Title: SAOUHSC_02150 – Thioredoxin family protein in Staphylococcus aureus

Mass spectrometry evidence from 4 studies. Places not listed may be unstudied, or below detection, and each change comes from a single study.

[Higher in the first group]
- 3.13 µM I16 vs DMSO, exponential phase [Staphylococcus aureus NCTC 8325 cultures in exponential growth phase]: 1.5x (n=3)

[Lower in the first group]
- monensin-resistant mutant 2 vs susceptible parent strain [Staphylococcus aureus USA300 JE2 strains grown in Mueller-Hinton broth]: 1.8x (n=2)
- monensin-resistant mutant 3 vs susceptible parent strain [Staphylococcus aureus USA300 JE2 strains grown in Mueller-Hinton broth]: 2x (n=2)
- monensin-resistant mutant 4 vs susceptible parent strain [Staphylococcus aureus USA300 JE2 strains grown in Mueller-Hinton broth]: 1.7x (n=2)
- TiO2 nanotube surface vs plain 3D-printed titanium surface [Staphylococcus aureus NCTC 8325 bacteria adhered to 3D-printed Ti-6Al-4V ELI surfaces for 8 h]: 1.8x (n=3)

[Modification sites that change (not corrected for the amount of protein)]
- S105 phosphorylation (Q2FWX1): stp deletion vs wild type [Staphylococcus aureus cultures exposed to acidic DMEM]: quantified only in wild type (n=4)
- S30 phosphorylation (Q2FWX1): acidic pH 5.5 vs pH 7.4, wild type [Staphylococcus aureus NCTC 8325 cells]: 1.7x higher (n=4)